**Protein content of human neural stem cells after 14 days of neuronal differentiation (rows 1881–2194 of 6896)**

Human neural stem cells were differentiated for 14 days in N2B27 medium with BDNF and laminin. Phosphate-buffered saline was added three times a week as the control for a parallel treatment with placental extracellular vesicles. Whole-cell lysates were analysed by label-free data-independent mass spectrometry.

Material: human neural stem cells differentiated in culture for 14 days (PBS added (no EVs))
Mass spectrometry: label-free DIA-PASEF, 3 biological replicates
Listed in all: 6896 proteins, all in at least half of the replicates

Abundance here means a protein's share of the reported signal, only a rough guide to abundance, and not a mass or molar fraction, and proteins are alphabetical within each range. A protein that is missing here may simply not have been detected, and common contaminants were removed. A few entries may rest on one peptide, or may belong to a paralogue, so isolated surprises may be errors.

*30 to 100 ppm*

| symbol | name |
| --- | --- |
| ABHD16A | Phosphatidylserine lipase ABHD16A |
| ABI2 | Abl interactor 2 |
| ACAD8 | Isobutyryl-CoA dehydrogenase, mitochondrial |
| ACADVL | Very long-chain specific acyl-CoA dehydrogenase, mitochondrial |
| ACOX1 | Peroxisomal acyl-coenzyme A oxidase 1 |
| ADAM10 | Disintegrin and metalloproteinase domain-containing protein 10 |
| ADGRG1 | Adhesion G-protein coupled receptor G1 |
| ADO | 2-aminoethanethiol dioxygenase |
| AFAP1 | Actin filament-associated protein 1 |
| AGPAT4 | 1-acyl-sn-glycerol-3-phosphate acyltransferase delta |
| AHNAK | Neuroblast differentiation-associated protein AHNAK |
| ALCAM | CD166 antigen |
| ALG9 | Alpha-1,2-mannosyltransferase ALG9 |
| ANKHD1 | Ankyrin repeat and KH domain-containing protein 1 |
| ANKRD46 | Ankyrin repeat domain-containing protein 46 |
| ANXA7 | Annexin A7 |
| AP3D1 | AP-3 complex subunit delta-1 |
| AP3M1 | AP-3 complex subunit mu-1 |
| AP3S1 | AP-3 complex subunit sigma-1 |
| APP | Amyloid-beta precursor protein |
| ARF6 | ADP-ribosylation factor 6 |
| ARFGAP2 | ADP-ribosylation factor GTPase-activating protein 2 |
| ARHGEF2 | Rho guanine nucleotide exchange factor 2 |
| ARID1B | AT-rich interactive domain-containing protein 1B |
| ARL1 | ADP-ribosylation factor-like protein 1 |
| ARL6IP4 | ADP-ribosylation factor-like protein 6-interacting protein 4 |
| ARL8A | ADP-ribosylation factor-like protein 8A |
| ARMCX3 | Armadillo repeat-containing X-linked protein 3 |
| ATG4B | Cysteine protease ATG4B |
| ATP6V1C1 | V-type proton ATPase subunit C 1 |
| ATP6V1D | V-type proton ATPase subunit D |
| ATPAF2 | ATP synthase mitochondrial F1 complex assembly factor 2 |
| ATXN3 | Ataxin-3 |
| BACC1 | BPTF-associated chromatin complex component 1 |
| BCL2L13 | Bcl-2-like protein 13 |
| BPGM | Bisphosphoglycerate mutase |
| BRD4 | Bromodomain-containing protein 4 |
| BRK1 | Protein BRICK1 |
| BRSK2 | Serine/threonine-protein kinase BRSK2 |
| BUD31 | Protein BUD31 homolog |
| CA2 | Carbonic anhydrase 2 |
| CAP2 | Adenylyl cyclase-associated protein 2 |
| CAPN1 | Calpain-1 catalytic subunit |
| CASK | Peripheral plasma membrane protein CASK |
| CBS | Cystathionine beta-synthase |
| CCDC124 | Coiled-coil domain-containing protein 124 |
| CCDC134 | Coiled-coil domain-containing protein 134 |
| CD59 | CD59 glycoprotein |
| CDV3 | Protein CDV3 homolog |
| CEP41 | Centrosomal protein of 41 kDa |
| CETN2 | Centrin-2 |
| CGGBP1 | CGG triplet repeat-binding protein 1 |
| CHERP | Calcium homeostasis endoplasmic reticulum protein |
| CHMP3 | Charged multivesicular body protein 3 |
| CHP1 | Calcineurin B homologous protein 1 |
| CHTOP | Chromatin target of PRMT1 protein |
| CLCC1 | Chloride channel CLIC-like protein 1 |
| CLINT1 | Clathrin interactor 1 |
| CNOT1 | CCR4-NOT transcription complex subunit 1 |
| COLGALT1 | Procollagen galactosyltransferase 1 |
| COPS8 | COP9 signalosome complex subunit 8 |
| CPSF2 | Cleavage and polyadenylation specificity factor subunit 2 |
| CRABP2 | Cellular retinoic acid-binding protein 2 |
| CRACD | Capping protein-inhibiting regulator of actin dynamics |
| CRIPT | Cysteine-rich PDZ-binding protein |
| CRYZL1 | Quinone oxidoreductase-like protein 1 |
| CSNK2A2 | Casein kinase II subunit alpha' |
| CSTF1 | Cleavage stimulation factor subunit 1 |
| CSTF3 | Cleavage stimulation factor subunit 3 |
| CUL4B | Cullin-4B |
| CYB5A | Cytochrome b5 |
| CYB5R1 | NADH-cytochrome b5 reductase 1 |
| DAAM1 | Disheveled-associated activator of morphogenesis 1 |
| DAP3 | Small ribosomal subunit protein mS29 |
| DCAF1 | DDB1- and CUL4-associated factor 1 |
| DCAF7 | DDB1- and CUL4-associated factor 7 |
| DCTPP1 | dCTP pyrophosphatase 1 |
| DHFR | Dihydrofolate reductase |
| DNM3 | Dynamin-3 |
| DST | Dystonin |
| DYNLT1 | Dynein light chain Tctex-type 1 |
| ECI2 | Enoyl-CoA delta isomerase 2 |
| EIF2B5 | Translation initiation factor eIF2B subunit epsilon |
| EMC1 | ER membrane protein complex subunit 1 |
| ENOPH1 | Enolase-phosphatase E1 |
| EPHB3 | Ephrin type-B receptor 3 |
| ERC1 | ELKS/Rab6-interacting/CAST family member 1 |
| ERI3 | ERI1 exoribonuclease 3 |
| ESYT1 | Extended synaptotagmin-1 |
| EXOSC7 | Exosome complex component RRP42 |
| EXOSC9 | Exosome complex component RRP45 |
| FABP3 | Fatty acid-binding protein, heart |
| FKBP1A | Peptidyl-prolyl cis-trans isomerase FKBP1A |
| FKBP8 | Peptidyl-prolyl cis-trans isomerase FKBP8 |
| FKBP9 | Peptidyl-prolyl cis-trans isomerase FKBP9 |
| FRG1 | Protein FRG1 |
| FSD1 | Fibronectin type III and SPRY domain-containing protein 1 |
| FUNDC2 | FUN14 domain-containing protein 2 |
| FYN | Tyrosine-protein kinase Fyn |
| GALNT2 | Polypeptide N-acetylgalactosaminyltransferase 2 |
| GATAD2A | Transcriptional repressor p66-alpha |
| GBA1 | Lysosomal acid glucosylceramidase |
| GBF1 | Golgi-specific brefeldin A-resistance guanine nucleotide exchange factor 1 |
| GIGYF2 | GRB10-interacting GYF protein 2 |
| GIT1 | ARF GTPase-activating protein GIT1 |
| GLRX5 | Glutaredoxin-related protein 5, mitochondrial |
| GMPPB | Mannose-1-phosphate guanylyltransferase catalytic subunit beta |
| GNG12 | Guanine nucleotide-binding protein G(I)/G(S)/G(O) subunit gamma-12 |
| GSTK1 | Glutathione S-transferase kappa 1 |
| GTF3C1 | General transcription factor 3C polypeptide 1 |
| GTF3C2 | General transcription factor 3C polypeptide 2 |
| GTF3C4 | General transcription factor 3C polypeptide 4 |
| GTPBP1 | GTP-binding protein 1 |
| GYG1 | Glycogenin-1 |
| HDAC1 | Histone deacetylase 1 |
| HDAC6 | Protein deacetylase HDAC6 |
| HDHD5 | Haloacid dehalogenase-like hydrolase domain-containing 5 |
| HDLBP | Vigilin |
| HEXA | Beta-hexosaminidase subunit alpha |
| HM13 | Signal peptide peptidase |
| HSPBP1 | Hsp70-binding protein 1 |
| IARS2 | Isoleucine--tRNA ligase, mitochondrial |
| IGF1R | Insulin-like growth factor 1 receptor |
| IPO4 | Importin-4 |
| ISOC2 | Isochorismatase domain-containing protein 2 |
| KIDINS220 | Kinase D-interacting substrate of 220 kDa |
| LAMP5 | Lysosome-associated membrane glycoprotein 5 |
| LAMTOR3 | Ragulator complex protein LAMTOR3 |
| LARS2 | Leucine--tRNA ligase, mitochondrial |
| LGALS3BP | Galectin-3-binding protein |
| LIMA1 | LIM domain and actin-binding protein 1 |
| LIMS1 | LIM and senescent cell antigen-like-containing domain protein 1 |
| LIN7C | Protein lin-7 homolog C |
| LIPA | Lysosomal acid lipase/cholesteryl ester hydrolase |
| LUC7L | Putative RNA-binding protein Luc7-like 1 |
| MACROD1 | ADP-ribose glycohydrolase MACROD1 |
| MAGT1 | Dolichyl-diphosphooligosaccharide--protein glycosyltransferase subunit MAGT1 |
| MAN2B1 | Lysosomal alpha-mannosidase |
| MAP2K2 | Dual specificity mitogen-activated protein kinase kinase 2 |
| MAPK8IP3 | C-Jun-amino-terminal kinase-interacting protein 3 |
| MARK2 | Serine/threonine-protein kinase MARK2 |
| MBD3 | Methyl-CpG-binding domain protein 3 |
| MEIS1 | Homeobox protein Meis1 |
| MFN2 | Mitofusin-2 |
| MICAL1 | [F-actin]-monooxygenase MICAL1 |
| MPG | DNA-3-methyladenine glycosylase |
| MRPL1 | Large ribosomal subunit protein uL1m |
| MRPL21 | Large ribosomal subunit protein bL21m |
| MRPL38 | Large ribosomal subunit protein mL38 |
| MT-ND1 | NADH-ubiquinone oxidoreductase chain 1 |
| MTAP | S-methyl-5'-thioadenosine phosphorylase |
| MTFR1L | Mitochondrial fission regulator 1-like |
| MTREX | Exosome RNA helicase MTR4 |
| MTTP | Microsomal triglyceride transfer protein large subunit |
| MTX1 | Metaxin-1 |
| MYDGF | Myeloid-derived growth factor |
| MYO6 | Unconventional myosin-VI |
| NAA10 | N-alpha-acetyltransferase 10 |
| NADK2 | NAD kinase 2, mitochondrial |
| NAP1L5 | Nucleosome assembly protein 1-like 5 |
| NDUFA11 | NADH dehydrogenase [ubiquinone] 1 alpha subcomplex subunit 11 |
| NDUFAF2 | NADH dehydrogenase [ubiquinone] 1 alpha subcomplex assembly factor 2 |
| NDUFB5 | NADH dehydrogenase [ubiquinone] 1 beta subcomplex subunit 5, mitochondrial |
| NDUFB9 | NADH dehydrogenase [ubiquinone] 1 beta subcomplex subunit 9 |
| NECAP1 | Adaptin ear-binding coat-associated protein 1 |
| NECTIN2 | Nectin-2 |
| NFYC | Nuclear transcription factor Y subunit gamma |
| NHLRC2 | NHL repeat-containing protein 2 |
| NLGN4X | Neuroligin-4, X-linked |
| NOL4L | Nucleolar protein 4-like |
| NRF1 | Nuclear respiratory factor 1 |
| NTPCR | Cancer-related nucleoside-triphosphatase |
| NUP133 | Nuclear pore complex protein Nup133 |
| NUP155 | Nuclear pore complex protein Nup155 |
| NUP160 | Nuclear pore complex protein Nup160 |
| NUP54 | Nucleoporin p54 |
| NUP85 | Nuclear pore complex protein Nup85 |
| NUP98 | Nuclear pore complex protein Nup98-Nup96 |
| OPA1 | Dynamin-like GTPase OPA1, mitochondrial |
| ORMDL3 | ORM1-like protein 3 |
| OSBP | Oxysterol-binding protein 1 |
| OSGEP | tRNA N6-adenosine threonylcarbamoyltransferase |
| PANX1 | Pannexin-1 |
| PBX1 | Pre-B-cell leukemia transcription factor 1 |
| PCSK1N | ProSAAS |
| PDCD4 | Programmed cell death protein 4 |
| PDPR | Pyruvate dehydrogenase phosphatase regulatory subunit, mitochondrial |
| PDS5A | Sister chromatid cohesion protein PDS5 homolog A |
| PDXK | Pyridoxal kinase |
| PEPD | Xaa-Pro dipeptidase |
| PGRMC2 | Membrane-associated progesterone receptor component 2 |
| PIGS | GPI-anchor transamidase component PIGS |
| PIGT | GPI-anchor transamidase component PIGT |
| PIGU | GPI-anchor transamidase component PIGU |
| PIN4 | Peptidyl-prolyl cis-trans isomerase NIMA-interacting 4 |
| PIP5K1C | Phosphatidylinositol 4-phosphate 5-kinase type-1 gamma |
| PLP1 | Myelin proteolipid protein |
| PMPCA | Mitochondrial-processing peptidase subunit alpha |
| PNN | Pinin |
| POGLUT1 | Protein O-glucosyltransferase 1 |
| POLR2B | DNA-directed RNA polymerase II subunit RPB2 |
| POLR2L | DNA-directed RNA polymerases I, II, and III subunit RPABC5 |
| PPIL4 | Peptidyl-prolyl cis-trans isomerase-like 4 |
| PPM1B | Protein phosphatase 1B |
| PPP2R5B | Serine/threonine-protein phosphatase 2A 56 kDa regulatory subunit beta isoform |
| PPP4R3A | Serine/threonine-protein phosphatase 4 regulatory subunit 3A |
| PRKAG1 | 5'-AMP-activated protein kinase subunit gamma-1 |
| PRP4K | Serine/threonine-protein kinase PRP4 homolog |
| PRPF3 | U4/U6 small nuclear ribonucleoprotein Prp3 |
| PRPF4 | U4/U6 small nuclear ribonucleoprotein Prp4 |
| PSME3 | Proteasome activator complex subunit 3 |
| PTK2 | Focal adhesion kinase 1 |
| QTRT1 | Queuine tRNA-ribosyltransferase catalytic subunit 1 |
| RAB23 | Ras-related protein Rab-23 |
| RAB33A | Ras-related protein Rab-33A |
| RAB3GAP1 | Rab3 GTPase-activating protein catalytic subunit |
| RABGAP1 | Rab GTPase-activating protein 1 |
| RAE1 | mRNA export factor RAE1 |
| RANBP3 | Ran-binding protein 3 |
| RANBP9 | Ran-binding protein 9 |
| RAP2A | Ras-related protein Rap-2a |
| RAVER1 | Ribonucleoprotein PTB-binding 1 |
| RBM12B | RNA-binding protein 12B |
| RBPJ | Recombining binding protein suppressor of hairless |
| RCOR3 | REST corepressor 3 |
| RFC2 | Replication factor C subunit 2 |
| RFX3 | Transcription factor RFX3 |
| RIDA | 2-iminobutanoate/2-iminopropanoate deaminase |
| RNF7 | RING-box protein 2 |
| RPL8 | Large ribosomal subunit protein uL2 |
| RPRD1A | Regulation of nuclear pre-mRNA domain-containing protein 1A |
| RTCA | RNA 3'-terminal phosphate cyclase |
| SAP30BP | SAP30-binding protein |
| SCAF4 | SR-related and CTD-associated factor 4 |
| SCAF8 | SR-related and CTD-associated factor 8 |
| SCAMP1 | Secretory carrier-associated membrane protein 1 |
| SCYL2 | SCY1-like protein 2 |
| SDC1 | Syndecan-1 |
| SDCBP | Syntenin-1 |
| SEC62 | Translocation protein SEC62 |
| SEC63 | Translocation protein SEC63 homolog |
| SFRP1 | Secreted frizzled-related protein 1 |
| SIN3A | Paired amphipathic helix protein Sin3a |
| SLC27A4 | Long-chain fatty acid transport protein 4 |
| SLC30A7 | Zinc transporter 7 |
| SLIRP | SRA stem-loop-interacting RNA-binding protein, mitochondrial |
| SNX3 | Sorting nexin-3 |
| SNX6 | Sorting nexin-6 |
| SORBS2 | Sorbin and SH3 domain-containing protein 2 |
| SQLE | Squalene monooxygenase |
| SRGAP2 | SLIT-ROBO Rho GTPase-activating protein 2 |
| SRP19 | Signal recognition particle 19 kDa protein |
| SRPRA | Signal recognition particle receptor subunit alpha |
| SRPRB | Signal recognition particle receptor subunit beta |
| SRRM1 | Serine/arginine repetitive matrix protein 1 |
| SSU72 | RNA polymerase II subunit A C-terminal domain phosphatase SSU72 |
| STAM2 | Signal transducing adapter molecule 2 |
| STAMBP | STAM-binding protein |
| STK39 | STE20/SPS1-related proline-alanine-rich protein kinase |
| SUPT5H | Transcription elongation factor SPT5 |
| SYMPK | Symplekin |
| SYNGR3 | Synaptogyrin-3 |
| SYPL1 | Synaptophysin-like protein 1 |
| SYT2 | Synaptotagmin-2 |
| TAF15 | TATA-binding protein-associated factor 2N |
| TECR | Very-long-chain enoyl-CoA reductase |
| TFCP2 | Alpha-globin transcription factor CP2 |
| THSD7A | Thrombospondin type-1 domain-containing protein 7A |
| TIMM22 | Mitochondrial import inner membrane translocase subunit Tim22 |
| TIMM44 | Mitochondrial import inner membrane translocase subunit TIM44 |
| TLN1 | Talin-1 |
| TM9SF2 | Transmembrane 9 superfamily member 2 |
| TMEM106B | Transmembrane protein 106B |
| TMEM201 | Transmembrane protein 201 |
| TMEM65 | Transmembrane protein 65 |
| TMOD3 | Tropomodulin-3 |
| TNPO3 | Transportin-3 |
| TOM1L2 | TOM1-like protein 2 |
| TOMM6 | Mitochondrial import receptor subunit TOM6 homolog |
| TOP2A | DNA topoisomerase 2-alpha |
| TP53I3 | Quinone oxidoreductase PIG3 |
| TPD52 | Tumor protein D52 |
| TRAPPC5 | Trafficking protein particle complex subunit 5 |
| TSG101 | Tumor susceptibility gene 101 protein |
| TSNAX | Translin-associated protein X |
| TUBAL3 | Tubulin alpha chain-like 3 |
| TUBG1 | Tubulin gamma-1 chain |
| TXNL4A | Thioredoxin-like protein 4A |
| UBAP2L | Ubiquitin-associated protein 2-like |
| UBE2O | (E3-independent) E2 ubiquitin-conjugating enzyme |
| UBE2R2 | Ubiquitin-conjugating enzyme E2 R2 |
| UBR4 | E3 ubiquitin-protein ligase UBR4 |
| UBXN7 | UBX domain-containing protein 7 |
| UQCRB | Cytochrome b-c1 complex subunit 7 |
| USP24 | Ubiquitin carboxyl-terminal hydrolase 24 |
| USP39 | Ubiquitin carboxyl-terminal hydrolase 39 |
| USP47 | Ubiquitin carboxyl-terminal hydrolase 47 |
| VPS28 | Vacuolar protein sorting-associated protein 28 homolog |
| VWA8 | von Willebrand factor A domain-containing protein 8 |
| WBP11 | WW domain-binding protein 11 |
| WDR48 | WD repeat-containing protein 48 |
| WDR70 | WD repeat-containing protein 70 |
| WDR82 | WD repeat-containing protein 82 |
| WIZ | Protein Wiz |
| XAB2 | Pre-mRNA-splicing factor SYF1 |
| XPNPEP1 | Xaa-Pro aminopeptidase 1 |
| XPO7 | Exportin-7 |
| XRN2 | 5'-3' exoribonuclease 2 |
| YTHDF2 | YTH domain-containing family protein 2 |
| YTHDF3 | YTH domain-containing family protein 3 |
| ZC2HC1A | Zinc finger C2HC domain-containing protein 1A |
| ZMYM2 | Zinc finger MYM-type protein 2 |
| ZMYND8 | MYND-type zinc finger-containing chromatin reader ZMYND8 |
| ZRANB2 | Zinc finger Ran-binding domain-containing protein 2 |